Immunoglobulin heavy constant mu (IGHM), Canis lupus [E2RE31]

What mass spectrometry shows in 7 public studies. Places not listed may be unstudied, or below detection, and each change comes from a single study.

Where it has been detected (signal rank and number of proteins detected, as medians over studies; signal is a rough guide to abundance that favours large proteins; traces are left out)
mammary gland stroma: rank 16 of 160 (1 study)
blood plasma: rank 25 of 220 (1 study)
cerebrospinal fluid: rank 110 of 1000 (1 study)
bone: rank 44 of 110 (1 study)
mammary tumor: rank 970 of 2000 (1 study)

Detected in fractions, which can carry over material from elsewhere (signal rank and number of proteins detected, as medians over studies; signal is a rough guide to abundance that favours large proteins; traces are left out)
blood serum, depleted of abundant proteins: rank 4 of 370 (1 study)
distal colon, mucus: rank 26 of 3600 (1 study)
cerebrospinal fluid, SEC fraction 4: rank 22 of 1100 (1 study)
cerebrospinal fluid, SEC fraction 5: rank 26 of 1200 (1 study)
cecum, mucus: rank 42 of 2700 (1 study)
proximal colon, mucus: rank 49 of 3200 (1 study)
cerebrospinal fluid, extracellular vesicles: rank 35 of 1300 (1 study)
duodenum, mucus: rank 190 of 3300 (1 study)
cerebrospinal fluid, depleted of abundant proteins: rank 120 of 1100 (1 study)
ileum, mucus: rank 230 of 3100 (1 study)
jejunum, mucus: rank 670 of 3500 (1 study)

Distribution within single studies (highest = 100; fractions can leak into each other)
fractions of cerebrospinal fluid: SEC fraction 4 100, SEC fraction 5 45, extracellular vesicles 38, depleted of abundant proteins 13, down to whole 12

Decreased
cancer-associated stroma vs matched normal stroma — laser-capture microdissected stroma of canine simple mammary carcinoma tissue — 1.6x (n=14)

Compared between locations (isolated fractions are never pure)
SEC fraction 3 (EV-enriched) vs intact CSF — pooled cerebrospinal fluid from dogs — 3.2x higher (n=3)
SEC fraction 3 vs SEC fraction 4 — pooled cerebrospinal fluid from dogs — 3.3x lower (n=3)
proximal colon vs jejunum — gastrointestinal mucus from dogs — 22x higher (n=2)